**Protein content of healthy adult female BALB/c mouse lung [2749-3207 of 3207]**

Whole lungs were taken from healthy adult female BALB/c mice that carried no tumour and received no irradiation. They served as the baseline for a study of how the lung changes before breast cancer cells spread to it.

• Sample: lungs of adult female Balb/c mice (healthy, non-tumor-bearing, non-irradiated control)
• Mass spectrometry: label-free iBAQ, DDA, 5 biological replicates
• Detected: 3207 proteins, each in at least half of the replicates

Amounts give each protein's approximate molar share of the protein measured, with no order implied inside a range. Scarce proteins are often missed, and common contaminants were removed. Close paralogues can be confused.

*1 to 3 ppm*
gene	accession	protein
Abce1	P61222	ATP-binding cassette sub-family E member 1
Acaca	Q5SWU9	Acetyl-CoA carboxylase 1
Acad10	Q8K370	Acyl-CoA dehydrogenase family member 10
Acad9	Q8JZN5	Complex I assembly factor ACAD9, mitochondrial
Acbd3	Q8BMP6	Golgi resident protein GCP60
Acot1	O55137	Acyl-coenzyme A thioesterase 1
Acss2	Q9QXG4	Acetyl-coenzyme A synthetase, cytoplasmic
Acta2/Actg2	P62737	Actin, aortic smooth muscle
Actbl2	Q8BFZ3	Beta-actin-like protein 2
Adam9	Q61072	Disintegrin and metalloproteinase domain-containing protein 9
Adamtsl4	Q80T21	ADAMTS-like protein 4
Adss2	P46664	Adenylosuccinate synthetase isozyme 2
Aebp1	Q640N1	Adipocyte enhancer-binding protein 1
Afap1l2	Q5DTU0	Actin filament-associated protein 1-like 2
Aftph	Q80WT5	Aftiphilin
Akap9	Q70FJ1	A-kinase anchor protein 9
Aldh1b1	Q9CZS1	Aldehyde dehydrogenase X, mitochondrial
Ankfy1	Q810B6	Rabankyrin-5
Anks1a	P59672	Ankyrin repeat and SAM domain-containing protein 1A
Ap1m2	Q9WVP1	AP-1 complex subunit mu-2
Ap3d1	O54774	AP-3 complex subunit delta-1
Apc	Q61315	Adenomatous polyposis coli protein
Art4	Q9CRA0	Ecto-ADP-ribosyltransferase 4
Asap2	Q7SIG6	Arf-GAP with SH3 domain, ANK repeat and PH domain-containing protein 2
Ate1	Q9Z2A5	Arginyl-tRNA--protein transferase 1
Atf7ip	Q7TT18	Activating transcription factor 7-interacting protein 1
Atn1	O35126	Atrophin-1
Atp1a2/Atp1a3	Q6PIE5	Sodium/potassium-transporting ATPase subunit alpha-2
Atp6v1c1	Q9Z1G3	V-type proton ATPase subunit C 1
Atp8a1	P70704	Phospholipid-transporting ATPase IA
Aup1	P70295	Lipid droplet-regulating VLDL assembly factor AUP1
Azi2	Q9QYP6	5-azacytidine-induced protein 2
Bag6	Q9Z1R2	Large proline-rich protein BAG6
Bckdha	P50136	2-oxoisovalerate dehydrogenase subunit alpha, mitochondrial
Bcr	Q6PAJ1	Breakpoint cluster region protein
Becn1	O88597	Beclin-1
Bicd1	Q8BR07	Protein bicaudal D homolog 1
Bloc1s4	Q8VED2	Biogenesis of lysosome-related organelles complex 1 subunit 4
Bmper	Q8CJ69	BMP-binding endothelial regulator protein
Calcoco1	Q8CGU1	Calcium-binding and coiled-coil domain-containing protein 1
Cavin4	A2AMM0	Caveolae-associated protein 4
Ccar2	Q8VDP4	Cell cycle and apoptosis regulator protein 2
Ccdc134	Q8C7V8	Coiled-coil domain-containing protein 134
Ccdc88b	Q4QRL3	Coiled-coil domain-containing protein 88B
Cd177	Q8R2S8	CD177 antigen
Cdk5	P49615	Cyclin-dependent kinase 5
Cdkl5	Q3UTQ8	Cyclin-dependent kinase-like 5
Celf2	Q9Z0H4	CUGBP Elav-like family member 2
Cemip2	Q5FWI3	Cell surface hyaluronidase
Cep131	Q62036	Centrosomal protein of 131 kDa
Cep170b	Q80U49	Centrosomal protein of 170 kDa protein B
Cfh	P06909	Complement factor H
Chd4	Q6PDQ2	Chromodomain-helicase-DNA-binding protein 4
Chmp3	Q9CQ10	Charged multivesicular body protein 3
Ckap5	A2AGT5	Cytoskeleton-associated protein 5
Clasp1	Q80TV8	CLIP-associating protein 1
Cnot1	Q6ZQ08	CCR4-NOT transcription complex subunit 1
Commd3	Q63829	COMM domain-containing protein 3
Cops5	O35864	COP9 signalosome complex subunit 5
Coq8a	Q60936	Atypical kinase COQ8A, mitochondrial
Coro7	Q9D2V7	Coronin-7
Cpm	Q80V42	Carboxypeptidase M
Cpt2	P52825	Carnitine O-palmitoyltransferase 2, mitochondrial
Crat	P47934	Carnitine O-acetyltransferase
Crtc2	Q3U182	CREB-regulated transcription coactivator 2
Ctif	Q6PEE2	CBP80/20-dependent translation initiation factor
Cul5	Q9D5V5	Cullin-5
Cybb	Q61093	NADPH oxidase 2
Daam1	Q8BPM0	Disheveled-associated activator of morphogenesis 1
Dhrs4	Q99LB2	Dehydrogenase/reductase SDR family member 4
Dido1	Q8C9B9	Death-inducer obliterator 1
Dlg3	P70175	Disks large homolog 3
Dnaja3	Q99M87	DnaJ homolog subfamily A member 3, mitochondrial
Dnaja4	Q9JMC3	DnaJ homolog subfamily A member 4
Dnajc10	Q9DC23	DnaJ homolog subfamily C member 10
Dnmt1	P13864	DNA (cytosine-5)-methyltransferase 1
Dock1	Q8BUR4	Dedicator of cytokinesis protein 1
Dock4	P59764	Dedicator of cytokinesis protein 4
Dpysl5	Q9EQF6	Dihydropyrimidinase-related protein 5
Dtnbp1	Q91WZ8	Dysbindin
Edc3	Q8K2D3	Enhancer of mRNA-decapping protein 3
Efl1	Q8C0D5	Elongation factor-like GTPase 1
Ehbp1	Q69ZW3	EH domain-binding protein 1
Ehd3	Q9QXY6	EH domain-containing protein 3
Eif4a3	Q91VC3	Eukaryotic initiation factor 4A-III
Epb41l1	Q9Z2H5	Band 4.1-like protein 1
Exoc3	Q6KAR6	Exocyst complex component 3
Exoc4	O35382	Exocyst complex component 4
Exoc7	O35250	Exocyst complex component 7
Exosc10	P56960	Exosome complex component 10
Fahd2a	Q3TC72	Oxaloacetate tautomerase Fahd2a, mitochondrial
Flnc	Q8VHX6	Filamin-C
Fmnl2	A2APV2	Formin-like protein 2
Fmo3	P97501	Flavin-containing monooxygenase 3
Frmd8	Q3UFK8	FERM domain-containing protein 8
Fscn1	Q61553	Fascin
Gabpa	Q00422	GA-binding protein alpha chain
Gapvd1	Q6PAR5	GTPase-activating protein and VPS9 domain-containing protein 1
Gde1	Q9JL56	Glycerophosphodiester phosphodiesterase 1
Gimap8	Q75N62	GTPase IMAP family member 8
Gls	D3Z7P3	Glutaminase kidney isoform, mitochondrial
Gmppb	Q8BTZ7	Mannose-1-phosphate guanylyltransferase catalytic subunit beta
Golph3	Q9CRA5	Golgi phosphoprotein 3
Gorab	Q8BRM2	RAB6-interacting golgin
Gphn	Q8BUV3	Gephyrin
Gusb	P12265	Beta-glucuronidase
Heg1	E9Q7X6	Protein HEG homolog 1
Hmg20b	Q9Z104	SWI/SNF-related matrix-associated actin-dependent regulator of chromatin subfamily E member 1-related
Hook2	Q7TMK6	Protein Hook homolog 2
Htatsf1	Q8BGC0	17S U2 SnRNP complex component HTATSF1
Hyal2	O35632	Hyaluronidase-2
Iars2	Q8BIJ6	Isoleucine--tRNA ligase, mitochondrial
Ide	Q9JHR7	Insulin-degrading enzyme
Il6st	Q00560	Interleukin-6 receptor subunit beta
Ilf3	Q9Z1X4	Interleukin enhancer-binding factor 3
Ipo7	Q9EPL8	Importin-7
Ipo9	Q91YE6	Importin-9
Iqgap2	Q3UQ44	Ras GTPase-activating-like protein IQGAP2
Irf2bp1	Q8R3Y8	Interferon regulatory factor 2-binding protein 1
Irs1	P35569	Insulin receptor substrate 1
Itga5	P11688	Integrin alpha-5
Itgam	P05555	Integrin alpha-M
Itih4	A6X935	Inter alpha-trypsin inhibitor, heavy chain 4
Jak1	P52332	Tyrosine-protein kinase JAK1
Jam2	Q9JI59	Junctional adhesion molecule B
Kif13a	Q9EQW7	Kinesin-like protein KIF13A
Larp4b	Q6A0A2	La-related protein 4B
Lars1	Q8BMJ2	Leucine--tRNA ligase, cytoplasmic
Lifr	P42703	Leukemia inhibitory factor receptor
Loxl1	P97873	Lysyl oxidase homolog 1
Lrpprc	Q6PB66	Leucine-rich PPR motif-containing protein, mitochondrial
Lsr	Q99KG5	Lipolysis-stimulated lipoprotein receptor
Ltbp1	Q8CG19	Latent-transforming growth factor beta-binding protein 1
Lypla2	Q9WTL7	Acyl-protein thioesterase 2
Lysmd2	Q9D7V2	LysM and putative peptidoglycan-binding domain-containing protein 2
Lyve1	Q8BHC0	Lymphatic vessel endothelial hyaluronic acid receptor 1
Map4k4	P97820	Mitogen-activated protein kinase kinase kinase kinase 4
Mapk12	O08911	Mitogen-activated protein kinase 12
Mark3	Q03141	MAP/microtubule affinity-regulating kinase 3
Mars1	Q68FL6	Methionine--tRNA ligase, cytoplasmic
Mast4	Q811L6	Microtubule-associated serine/threonine-protein kinase 4
Mcm2	P97310	DNA replication licensing factor MCM2
Mcu	Q3UMR5	Calcium uniporter protein, mitochondrial
Med12l	Q8BQM9	Mediator of RNA polymerase II transcription subunit 12-like protein
Mepce	Q8K3A9	7SK snRNA methylphosphate capping enzyme
Micu1	Q8VCX5	Calcium uptake protein 1, mitochondrial
Mogs	Q80UM7	Mannosyl-oligosaccharide glucosidase
Mpdu1	Q9R0Q9	Mannose-P-dolichol utilization defect 1 protein
Mpo	P11247	Myeloperoxidase
Mpp7	Q8BVD5	MAGUK p55 subfamily member 7
Mrgbp	Q9DAT2	MRG/MORF4L-binding protein
Mta2	Q9R190	Metastasis-associated protein MTA2
Mtcl2	E1U8D0	Microtubule cross-linking factor 2
Mtmr3	Q8K296	Phosphatidylinositol-3,5-bisphosphate 3-phosphatase MTMR3
Mtus1	Q5HZI1	Microtubule-associated tumor suppressor 1 homolog
Mtx1	P47802	Metaxin-1
Mybpc3	O70468	Myosin-binding protein C, cardiac-type
Myg1	Q9JK81	MYG1 exonuclease
Myh3	P13541	Myosin-3
Myo10	F8VQB6	Unconventional myosin-X
Myo6	Q64331	Unconventional myosin-VI
Nckap1	P28660	Nck-associated protein 1
Ncoa6	Q9JL19	Nuclear receptor coactivator 6
Ncor1	Q60974	Nuclear receptor corepressor 1
Ndufa6	Q9CQZ5	NADH dehydrogenase [ubiquinone] 1 alpha subcomplex subunit 6
Ndufs2	Q91WD5	NADH dehydrogenase [ubiquinone] iron-sulfur protein 2, mitochondrial
Nedd4	P46935	E3 ubiquitin-protein ligase NEDD4
Nefh	P19246	Neurofilament heavy polypeptide
Nefl	P08551	Neurofilament light polypeptide
Nfib	P97863	Nuclear factor 1 B-type
Nhsl2	B1AXH1	NHS-like protein 2
Nhsl3	A2A7S8	NHS-like protein 3
Nipbl	Q6KCD5	Nipped-B-like protein
Nisch	Q80TM9	Nischarin
Nmral1	Q8K2T1	NmrA-like family domain-containing protein 1
Nomo1	Q6GQT9	BOS complex subunit NOMO1
Nostrin	Q6WKZ7	Nostrin
Nova1	Q9JKN6	RNA-binding protein Nova-1
Nploc4	P60670	Nuclear protein localization protein 4 homolog
Nrdc	Q8BHG1	Nardilysin
Nub1	P54729	NEDD8 ultimate buster 1
Nucb1	Q02819	Nucleobindin-1
Nudt16/Nudt16l1	Q6P3D0	U8 snoRNA-decapping enzyme
Numbl	O08919	Numb-like protein
Nup93	Q8BJ71	Nuclear pore complex protein Nup93
Ogfr	Q99PG2	Opioid growth factor receptor
Osbp	Q3B7Z2	Oxysterol-binding protein 1
Otogl	F7A4A7	Otogelin-like protein
Otud7b	B2RUR8	OTU domain-containing protein 7B
Pacs1	Q8K212	Phosphofurin acidic cluster sorting protein 1
Pard3	Q99NH2	Partitioning defective 3 homolog
Pcdh12	O55134	Protocadherin-12
Pde3a	Q9Z0X4	cGMP-inhibited 3',5'-cyclic phosphodiesterase 3A
Pfas	Q5SUR0	Phosphoribosylformylglycinamidine synthase
Pfkl	P12382	ATP-dependent 6-phosphofructokinase, liver type
Pgm3	Q9CYR6	Phosphoacetylglucosamine mutase
Phc3/Phc2	Q8CHP6	Polyhomeotic-like protein 3
Phf11	A6H5X4	PHD finger protein 11
Phip	Q8VDD9	PH-interacting protein
Pja2	Q80U04	E3 ubiquitin-protein ligase Praja-2
Pkn2	Q8BWW9	Serine/threonine-protein kinase N2
Pkp3	Q9QY23	Plakophilin-3
Plcd1	Q8R3B1	1-phosphatidylinositol 4,5-bisphosphate phosphodiesterase delta-1
Plekha6	Q7TQG1	Pleckstrin homology domain-containing family A member 6
Plxna4	Q80UG2	Plexin-A4
Plxnb2	B2RXS4	Plexin-B2
Polr1d	P97304	DNA-directed RNA polymerases I and III subunit RPAC2
Pom121	Q8K3Z9	Nuclear envelope pore membrane protein POM 121
Ppfia3/Ppfia2	P60469	Liprin-alpha-3
Ppfibp2	O35711	Liprin-beta-2
Ppp1r13b	Q62415	Apoptosis-stimulating of p53 protein 1
Ppp1r21	Q3TDD9	Protein phosphatase 1 regulatory subunit 21
Prickle2	Q80Y24	Prickle-like protein 2
Prkaa1/Prkaa2	Q5EG47	5'-AMP-activated protein kinase catalytic subunit alpha-1
Prnp	P04925	Major prion protein
Prpf6	Q91YR7	Pre-mRNA-processing factor 6
Prpf8	Q99PV0	Pre-mRNA-processing-splicing factor 8
Prps2	Q9CS42	Ribose-phosphate pyrophosphokinase 2
Prpsap1	Q9D0M1	Phosphoribosyl pyrophosphate synthase-associated protein 1
Prtn3	Q61096	Myeloblastin
Psmd8	Q9CX56	26S proteasome non-ATPase regulatory subunit 8
Pstpip1	P97814	Proline-serine-threonine phosphatase-interacting protein 1
Pstpip2	Q99M15	Proline-serine-threonine phosphatase-interacting protein 2
Ptk2	P34152	Focal adhesion kinase 1
Ptpn12	P35831	Tyrosine-protein phosphatase non-receptor type 12
Ptprm	P28828	Receptor-type tyrosine-protein phosphatase mu
Pygl	Q9ET01	Glycogen phosphorylase, liver form
Rabl6	Q5U3K5	Rab-like protein 6
Rassf8	Q8CJ96	Ras association domain-containing protein 8
Rbbp6	P97868	E3 ubiquitin-protein ligase RBBP6
Rbm34	Q8C5L7	RNA-binding protein 34
Rbm4b/Rbm4	Q8VE92	RNA-binding protein 4B
Rbp4	Q00724	Retinol-binding protein 4
Rbsn	Q80Y56	Rabenosyn-5
Rcc2	Q8BK67	Protein RCC2
Rela	Q04207	Transcription factor p65
Rgl2	Q61193	Ral guanine nucleotide dissociation stimulator-like 2
Rgs12	Q8CGE9	Regulator of G-protein signaling 12
Ripor1	Q68FE6	Rho family-interacting cell polarization regulator 1
Rnaseh2a	Q9CWY8	Ribonuclease H2 subunit A
Rnf126	Q91YL2	E3 ubiquitin-protein ligase RNF126
Rps6ka1	P18653	Ribosomal protein S6 kinase alpha-1
Rrp1b	Q91YK2	Ribosomal RNA processing protein 1 homolog B
Rtkn2	Q14B46	Rhotekin-2
Saa4	P31532	Serum amyloid A-4 protein
Scly	Q9JLI6	Selenocysteine lyase
Scrn3	Q3TMH2	Secernin-3
Scube2/Scube1	Q9JJS0	Signal peptide, CUB and EGF-like domain-containing protein 2
Sec23a	Q01405	Protein transport protein Sec23A
Sec23b	Q9D662	Protein transport protein Sec23B
Sec23ip	Q6NZC7	SEC23-interacting protein
Sec61a1	P61620	Protein transport protein Sec61 subunit alpha isoform 1
Sec63	Q8VHE0	Translocation protein SEC63 homolog
Selenop	P70274	Selenoprotein P
Serpinf1	P97298	Pigment epithelium-derived factor
Skic8	Q9ERF3	Superkiller complex protein 8
Slc39a6	Q8C145	Zinc transporter ZIP6
Slc44a1	Q6X893	Choline transporter-like protein 1
Smad4	P97471	Mothers against decapentaplegic homolog 4
Smpdl3a	P70158	Cyclic GMP-AMP phosphodiesterase SMPDL3A
Sms	P97355	Spermine synthase
Snrnp200	Q6P4T2	U5 small nuclear ribonucleoprotein 200 kDa helicase
Son	Q9QX47	Protein SON
Sorbs2	Q3UTJ2	Sorbin and SH3 domain-containing protein 2
Spen	Q62504	Msx2-interacting protein
Stk10	O55098	Serine/threonine-protein kinase 10
Sugp1	Q8CH02	SURP and G-patch domain-containing protein 1
Suox	Q8R086	Sulfite oxidase, mitochondrial
Supt16h	Q920B9	FACT complex subunit SPT16
Supt5h	O55201	Transcription elongation factor SPT5
Tab2	Q99K90	TGF-beta-activated kinase 1 and MAP3K7-binding protein 2
Taco1	Q8K0Z7	Translational activator of cytochrome c oxidase 1
Tanc1	Q0VGY8	Protein TANC1
Taok3	Q8BYC6	Serine/threonine-protein kinase TAO3
Tap1	P21958	Antigen peptide transporter 1
Tapbp	Q9R233	Tapasin
Tbc1d9b	Q5SVR0	TBC1 domain family member 9B
Tcf25	Q8R3L2	Ribosome quality control complex subunit TCF25
Tmem87a	Q8BXN9	Transmembrane protein 87A
Traf3ip1	Q149C2	TRAF3-interacting protein 1
Trim3	Q9R1R2	Tripartite motif-containing protein 3
Trim56	Q80VI1	E3 ubiquitin-protein ligase TRIM56
Trim65	Q8BFW4	E3 ubiquitin-protein ligase TRIM65
Trip12	G5E870	E3 ubiquitin-protein ligase TRIP12
Tuft1	O08970	Tuftelin
Uimc1	Q5U5Q9	BRCA1-A complex subunit RAP80
Upf1	Q9EPU0	Regulator of nonsense transcripts 1
Usp47	Q8BY87	Ubiquitin carboxyl-terminal hydrolase 47
Vps37a	Q8CHS8	Vacuolar protein sorting-associated protein 37A
Vps45	P97390	Vacuolar protein sorting-associated protein 45
Vps51	Q3UVL4	Vacuolar protein sorting-associated protein 51 homolog
Wasf3	Q8VHI6	Actin-binding protein WASF3
Wdr91	Q7TMQ7	WD repeat-containing protein 91
Xrn2	Q9DBR1	5'-3' exoribonuclease 2
Zbtb7a	O88939	Zinc finger and BTB domain-containing protein 7A
Zc3hav1	Q3UPF5	Zinc finger CCCH-type antiviral protein 1
Znf598	Q80YR4	E3 ubiquitin-protein ligase ZNF598
Znf787	Q8BIF9	Zinc finger protein 787
Zpr1	Q62384	Zinc finger protein ZPR1
Zzef1	Q5SSH7	Zinc finger ZZ-type and EF-hand domain-containing protein 1

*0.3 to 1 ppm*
gene name	accession	protein
Abcb1a/Abcb1b	P21447	ATP-dependent translocase ABCB1
Abcc3	B2RX12	ATP-binding cassette sub-family C member 3
Ablim3	Q69ZX8	Actin-binding LIM protein 3
Acox1	Q9R0H0	Peroxisomal acyl-coenzyme A oxidase 1
Ada	P03958	Adenosine deaminase
Ago2/Ago3	Q8CJG0	Protein argonaute-2
Agps	Q8C0I1	Alkyldihydroxyacetonephosphate synthase, peroxisomal
Akr1b7	P21300	Aldo-keto reductase family 1 member B7
Aldh1l1	Q8R0Y6	Cytosolic 10-formyltetrahydrofolate dehydrogenase
Alox12	P39655	Polyunsaturated fatty acid lipoxygenase ALOX12
Ank1	Q02357	Ankyrin-1
Ankrd13a/Ankrd13d	Q80UP5	Ankyrin repeat domain-containing protein 13A
Ankrd44	B2RXR6	Serine/threonine-protein phosphatase 6 regulatory ankyrin repeat subunit B
Arfgef2	A2A5R2	Brefeldin A-inhibited guanine nucleotide-exchange protein 2
Arhgap21	Q6DFV3	Rho GTPase-activating protein 21
Arhgef5	E9Q7D5	Rho guanine nucleotide exchange factor 5
Arl1	P61211	ADP-ribosylation factor-like protein 1
Armc6	Q8BNU0	Armadillo repeat-containing protein 6
Arvcf	P98203	Splicing regulator ARVCF
Atp11a	P98197	Phospholipid-transporting ATPase IH
Atp2a3	Q64518	Sarcoplasmic/endoplasmic reticulum calcium ATPase 3
Brd8	Q8R3B7	Bromodomain-containing protein 8
Camsap1	A2AHC3	Calmodulin-regulated spectrin-associated protein 1
Camsap2	Q8C1B1	Calmodulin-regulated spectrin-associated protein 2
Cask	O70589	Peripheral plasma membrane protein CASK
Cblb	Q3TTA7	E3 ubiquitin-protein ligase CBL-B
Cc2d1a	Q8K1A6	Coiled-coil and C2 domain-containing protein 1A
Cep128	Q8BI22	Centrosomal protein of 128 kDa
Cic	Q924A2	Protein capicua homolog
Clpx	Q9JHS4	ATP-dependent clpX-like chaperone, mitochondrial
Cog2	Q921L5	Conserved oligomeric Golgi complex subunit 2
Cog5	Q8C0L8	Conserved oligomeric Golgi complex subunit 5
Csnk2a1	Q60737	Casein kinase II subunit alpha
Dennd3	A2RT67	DENN domain-containing protein 3
Dennd4c	A6H8H2	DENN domain-containing protein 4C
Dmd	P11531	Dystrophin
Dnajc7	Q9QYI3	DnaJ homolog subfamily C member 7
Dock6	Q8VDR9	Dedicator of cytokinesis protein 6
Dock7	Q8R1A4	Dedicator of cytokinesis protein 7
Dock9	Q8BIK4	Dedicator of cytokinesis protein 9
Dsg2	O55111	Desmoglein-2
Dst	Q91ZU6	Dystonin
Dysf	Q9ESD7	Dysferlin
Ecpas	Q6PDI5	Proteasome adapter and scaffold protein ECM29
Egfr	Q01279	Epidermal growth factor receptor
Ehbp1l1	Q99MS7	EH domain-binding protein 1-like protein 1
Eppk1	Q8R0W0	Epiplakin
Esf1	Q3V1V3	ESF1 homolog
Esyt3	Q5DTI8	Extended synaptotagmin-3
Exoc2	Q9D4H1	Exocyst complex component 2
Exoc5	Q3TPX4	Exocyst complex component 5
Faah	O08914	Fatty-acid amide hydrolase 1
Fmnl3	Q6ZPF4	Formin-like protein 3
Frg1	P97376	Protein FRG1
Gatad2a	Q8CHY6	Transcriptional repressor p66 alpha
Gcn1	E9PVA8	Stalled ribosome sensor GCN1
Gfpt1	P47856	Glutamine--fructose-6-phosphate aminotransferase [isomerizing] 1
Glyr1	Q922P9	Cytokine-like nuclear factor N-PAC
Gnl1	P36916	Guanine nucleotide-binding protein-like 1
Hdac4	Q6NZM9	Histone deacetylase 4
Hook1	Q8BIL5	Protein Hook homolog 1
Huwe1	Q7TMY8	E3 ubiquitin-protein ligase HUWE1
Iars1	Q8BU30	Isoleucine--tRNA ligase, cytoplasmic
Igf2r	Q07113	Cation-independent mannose-6-phosphate receptor
Ints6	Q6PCM2	Integrator complex subunit 6
Jmjd1c	Q69ZK6	Probable JmjC domain-containing histone demethylation protein 2C
Kif3a	P28741	Kinesin-like protein KIF3A
Larp1	Q6ZQ58	La-related protein 1
Llgl2	Q3TJ91	LLGL scribble cell polarity complex component 2
Lrch3	Q8BVU0	DISP complex protein LRCH3
Lrrn4	P59383	Leucine-rich repeat neuronal protein 4
Man2c1	Q91W89	Alpha-mannosidase 2C1
Map1a	Q9QYR6	Microtubule-associated protein 1A
Map3k20	Q9ESL4	Mitogen-activated protein kinase kinase kinase 20
Med1	Q925J9	Mediator of RNA polymerase II transcription subunit 1
Meis1/Meis2	Q60954	Homeobox protein Meis1
Mki67	E9PVX6	Proliferation marker protein Ki-67
Mospd2	Q9CWP6	Motile sperm domain-containing protein 2
Mrc2	Q64449	C-type mannose receptor 2
Mtap	Q9CQ65	S-methyl-5'-thioadenosine phosphorylase
Myo9a	Q8C170	Unconventional myosin-IXa
Ncor2	Q9WU42	Nuclear receptor corepressor 2
Nectin1	Q9JKF6	Nectin-1
Nedd4l	Q8CFI0	E3 ubiquitin-protein ligase NEDD4-like
Nfkb1	P25799	Nuclear factor NF-kappa-B p105 subunit
Nin	Q61043	Ninein
Oplah	Q8K010	5-oxoprolinase
Pbrm1	Q8BSQ9	Protein polybromo-1
Pcnt	P48725	Pericentrin
Pde4dip	Q80YT7	Myomegalin
Phgdh	Q61753	D-3-phosphoglycerate dehydrogenase
Plekha7	Q3UIL6	Pleckstrin homology domain-containing family A member 7
Prkag1	O54950	5'-AMP-activated protein kinase subunit gamma-1
Ptpn23	Q6PB44	Tyrosine-protein phosphatase non-receptor type 23
Qdpr	Q8BVI4	Dihydropteridine reductase
Rab44	Q8CB87	Ras-related protein Rab-44
Rai1	Q61818	Retinoic acid-induced protein 1
Ranbp2	Q9ERU9	E3 SUMO-protein ligase RanBP2
Rexo4	Q6PAQ4	RNA exonuclease 4
Rfc1	P35601	Replication factor C subunit 1
Rhot1	Q8BG51	Mitochondrial Rho GTPase 1
Rigi	Q6Q899	Antiviral innate immune response receptor RIG-I
Rin3	P59729	Ras and Rab interactor 3
Rnf213	E9Q555	E3 ubiquitin-protein ligase RNF213
Robo4	Q8C310	Roundabout homolog 4
Rprd2	Q6NXI6	Regulation of nuclear pre-mRNA domain-containing protein 2
Rps6ka3	P18654	Ribosomal protein S6 kinase alpha-3
Scaf1	Q5U4C3	Splicing factor, arginine/serine-rich 19
Scaf4	Q7TSH6	SR-related and CTD-associated factor 4
Scyl1	Q9EQC5	N-terminal kinase-like protein
Sec16a	E9QAT4	Protein transport protein Sec16A
Secisbp2l	Q6A098	Selenocysteine insertion sequence-binding protein 2-like
Setd2	E9Q5F9	Histone-lysine N-methyltransferase SETD2
Sin3a	Q60520	Paired amphipathic helix protein Sin3a
Sipa1l1	Q8C0T5	Signal-induced proliferation-associated 1-like protein 1
Sipa1l2	Q80TE4	Signal-induced proliferation-associated 1-like protein 2
Slc12a4	Q9JIS8	Solute carrier family 12 member 4
Slc12a7	Q9WVL3	Solute carrier family 12 member 7
Slu7	Q8BHJ9	Pre-mRNA-splicing factor SLU7
Smarca4	Q3TKT4	SWI/SNF-related matrix-associated actin-dependent regulator of chromatin subfamily A member 4
Stag1	Q9D3E6	Cohesin subunit SA-1
Syne1	Q6ZWR6	Nesprin-1
Synrg	Q5SV85	Synergin gamma
Tbc1d2b	Q3U0J8	TBC1 domain family member 2B
Thop1	Q8C1A5	Thimet oligopeptidase
Tnrc6a	Q3UHK8	Trinucleotide repeat-containing gene 6A protein
Tpp2	Q64514	Tripeptidyl-peptidase 2
Traf3ip3	Q8C0G2	TRAF3-interacting JNK-activating modulator
Trip4	Q9QXN3	Activating signal cointegrator 1
Trpc6	Q61143	Short transient receptor potential channel 6
Ttn	A2ASS6	Titin
Ube4a	E9Q735	Ubiquitin conjugation factor E4 A
Ubr4	A2AN08	E3 ubiquitin-protein ligase UBR4
Ushbp1	Q8R370	Harmonin-binding protein USHBP1
Usp9x	P70398	Ubiquitin carboxyl-terminal hydrolase 9X
Vps13c	Q8BX70	Intermembrane lipid transfer protein VPS13C
Wapl	Q65Z40	Wings apart-like protein homolog
Wdr11	Q8K1X1	WD repeat-containing protein 11
Xirp1	O70373	Xin actin-binding repeat-containing protein 1
Xpc	P51612	DNA repair protein complementing XP-C cells homolog
Xrn1	P97789	5'-3' exoribonuclease 1
Zhx3	Q8C0Q2	Zinc fingers and homeoboxes protein 3

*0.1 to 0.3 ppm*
gene name	accession	protein
Abca3	Q8R420	Phospholipid-transporting ATPase ABCA3
Ankrd17	Q99NH0	Ankyrin repeat domain-containing protein 17
Arhgap23	Q69ZH9	Rho GTPase-activating protein 23
Csad	Q9DBE0	Cysteine sulfinic acid decarboxylase
Diaph2	O70566	Protein diaphanous homolog 2
Exoc6b	A6H5Z3	Exocyst complex component 6B
Htt	P42859	Huntingtin
Inpp5b	Q8K337	Type II inositol 1,4,5-trisphosphate 5-phosphatase
Mmp9	P41245	Matrix metalloproteinase-9
Myh1	Q5SX40	Myosin-1
Nav1	Q8CH77	Neuron navigator 1
Osbpl8	B9EJ86	Oxysterol-binding protein-related protein 8
Tut7	Q5BLK4	Terminal uridylyltransferase 7
Uba6	Q8C7R4	Ubiquitin-like modifier-activating enzyme 6
Wdr33	Q8K4P0	pre-mRNA 3' end processing protein WDR33
Znfx1	Q8R151	NFX1-type zinc finger-containing protein 1

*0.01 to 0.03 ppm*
gene	protein id	protein
Dsp	E9Q557	Desmoplakin